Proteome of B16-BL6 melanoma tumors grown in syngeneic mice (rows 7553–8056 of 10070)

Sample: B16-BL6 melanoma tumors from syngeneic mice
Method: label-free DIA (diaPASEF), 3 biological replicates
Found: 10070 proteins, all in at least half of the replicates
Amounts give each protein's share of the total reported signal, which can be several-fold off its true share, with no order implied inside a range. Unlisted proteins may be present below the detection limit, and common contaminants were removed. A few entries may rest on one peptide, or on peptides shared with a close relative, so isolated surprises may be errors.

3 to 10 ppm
Abca9
Abcb1a
Abcc2
Abl2
Adamtsl4
Adarb1
Adat3
Ahdc1
Ahr
Akirin2
Akt3
Alkbh2
Alkbh7
Alox5
Amdhd1
Ammecr1
Ammecr1l
Amn1
Amotl1
Amz2
Ankrd27
Ap3m2
Arap3
Arhgap31
Arhgap45
Arsk
As3mt
Aspa
Asxl2
Atf6b
Azi2
B1ARW8 (Uncharacterized protein C1orf122 homolog)
B3galnt1
Baiap2l2
Bap1
Bbx
Bcdin3d
Bicra
Birc2
Blzf1
Brwd3
Btbd1
Bud23
Caap1
Camsap2
Casp1
Castor1
Cbx4
Ccdc126
Ccdc92
Ccl8
Ccnq
Cd177
Cd99l2
Cdca5
Cdk10
Cdk18
Cdr2
Cep290
Cep78
Cep97
Ces2e
Chac2
Chil3
Chml
Ciao2a
Cinp
Ckap2l
Cklf
Cldn5
Cmtm6
Cop1
Cpxm1
Creb3l2
Crlf1
Crybg3
Cryzl2
Csnk1g1
Ctsg
Cttnbp2
Cuedc1
Custos
Cyp27a1
Cyp4b1
Cyth3
D2hgdh
D3Ertd751e
Daxx
Dbndd2
Dennd5a
Desi1
Dhx40
Dis3l
Dixdc1
Dlg2
Dmrta2
Dock8
Dpy19l4
Dus2
Eeig2
Elane
Entpd2
Epb41l4b
Epc1
Erbb3
Esrp2
Evi5
F9
Faap100
Fam241a
Fam83d
Fastkd1
Fbxl4
Fchsd2
Fgd4
Fhl1
Fhl2
Fkbp6
Flywch1
Fmc1
Fmnl1
Foxo3
Frs2
Furin
Fzd1
Gab1
Gask1b
Gfod2
Gja1
Glrb
Gmcl1
Gnat1/Gnat3
Gnaz
Gprasp3
Grk5
Gskip
Gtf2h1
Gtf2ird1
Gtpbp3
Gzmd
H2-DMa
H2-Q7
Hace1
Havcr2
Hebp2
Herpud2
Hgfac
Hjurp
Hmbox1
Hmgn2
Hmgn5
Hnf1a
Hps1
Hsd3b7
Hsf4
Hyal1
Hydin
Ice2
Icmt
Icoslg
Ifit2
Ift172
Ift56
Iftap
Igf2bp2
Igkv9-120
Iglc2
Il6st
Ing2
Ino80b
Inpp4a
Inpp4b
Irak3
Isg20
Itgal
Itpripl2
Jade3
Jak3
Kat6a
Katnal1
Kbtbd11
Kctd20
Kdm4c
Kdm6a
Kel
Kiaa0513
Kif14
Kif20b
Kif7
Klf4
Klhl13
Klhl20
Klhl24
Klhl7
Kmt2a
L3mbtl2
Large2
Lbh
Lcp2
Ldb1
Lifr
Lipt2
Llgl2
Lmbr1
Loxl4
Lpin2
Lpl
Lrig2
Lrrc15
Lrrc45
Lrsam1
Lsm14b
Ltbp2
Ltc4s
Madd
Manea
Map1lc3a
Map3k11
Map4k1
Mapkap1
Mast4
Mb21d2
Mboat1
Mcoln1
Med28
Med31
Med6
Meis1
Metap1d
Mettl25b
Mettl6
Mettl8
Mfap5
Midn
Mmp25
Mpp7
Mrgpre
Mrm2
Mst1
Mterf2
Mthfr
Mtrr
Myh8
Myorg
Naprt
Ncf1
Ncf4
Nckap5l
Ncoa1
Ncs1
Ndfip2
Ndufaf6
Neil2
Neurl4
Nfatc1
Nfatc2ip
Nfatc3
Nfkbib
Ngrn
Nhsl1
Nin
Nmes1
Nos2
Nos3
Nr2c1
Nr4a1
Nradd
Nsmce1
Ntaq1
Nudt17
Nus1
Oas2
Obi1
Ogfod2
Orm1
Osbpl2
Osbpl6
P01843 (Ig lambda-1 chain C region)
P18525 (Ig heavy chain V region 5-84)
Palmd
Pan3
Pank1
Pard6g
Pask
Paxip1
Pcdh19
Pcnx3
Pde1b
Pde4a
Pde7a
Pdp1
Pfkfb1
Phf23
Phospho2
Phyhd1
Pigm
Pik3cd
Pld4
Plekha3
Plekhm1
Pls1
Plscr4
Plxdc2
Plxnc1
Pmm1
Pof1b
Polk
Ppp1r11
Prepl
Prg2
Prmt6
Prr14
Ptgr1
Ptk2b
Ptov1
Q80X32 (UPF0461 protein C5orf24 homolog)
R3hcc1l
Rad17
Rad51
Rad51b
Rad54l
Rangrf
Rara
Rarg
Rasa2
Rasa4
Rasgrp2
Rbks
Rbm12b1
Rbm47
Rcbtb2
Rell1
Rflnb
Rftn1
Rgcc
Ripk2
Rlim
Rnf220
Rnf34
Rnpepl1
Rpp21
Rpusd2
Rreb1
Rtf2
Rusc1
Samtor
Sarg
Sash1
Sav1
Scai
Scmh1
Sdr39u1
Sec14l1
Sema4b
Sema6d
Sephs2
Septin4
Sesn2
Setd6
Sh2b2
Sh3bp2
Sh3rf1
Sirt4
Ski
Skt
Slc12a6
Slc25a37
Slc25a42
Slc2a5
Slc31a2
Slc35d1
Slc35e2a
Slc36a4
Slc39a3
Slc7a7
Slco1a4
Slco3a1
Smad3
Smug1
Snx10
Snx21
Sod3
Spc25
Spindoc
Spire1
Spp1
Srgap3
Ss18
Ssbp2
St6galnac3
Stab2
Svep1
Szrd1
Tab3
Taf11
Tango2
Tbc1d20
Tbc1d2b
Tbc1d32
Tbc1d7
Tbp
Tbx4
Tceal8
Tceanc2
Tcp11l2
Tead1
Terf2ip
Tgfb1i1
Tgfbr3
Tgs1
Thap11
Themis2
Thnsl2
Thrsp
Tle4
Tle5
Tlr2
Tmcc3
Tmem164
Tmem184b
Tmem219
Tnfaip2
Tnfsf9
Traf3
Traf3ip1
Triap1
Trim16
Trim2
Trim31
Trim35
Trim47
Trip4
Trit1
Trpc4ap
Ttc14
Ttf1
Tuft1
Uri1
Usp20
Usp28
Vcam1
Vgll4
Vipr2
Vmac
Vmn1r50
Wdr19
Whr1
Wrn
Wwtr1
Xylt1
Zbed3
Zbtb32
Zc3h12c
Zcchc24
Zcrb1
Zeb1
Zfhx3
Zfp62
Zfyve19
Zhx3
Zkscan1
Znf106
Znf277
Znf280c
Znf319
Znf511
Znf532
Znf593
Znf608
Znf609
Znf672
Znf740
Znrf2

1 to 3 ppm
Ankrd49
Appbp2
Atg13
Btk
Castor2
Cd79a
Dennd3
Dennd4b
Dpp4
Ephx2
Fsaf1
Hid1
Hook1
Jmjd7
Lrrcc1
Map3k6
Mmp9
Pyhin1
Q922M7 (Ashwin)
Rnf115
Sgip1
Sh3bp5
Thbs4
Tmem51
Tmem62
Tti2
Tyw3
Usp12
Vil1
Wdcp
Yaf2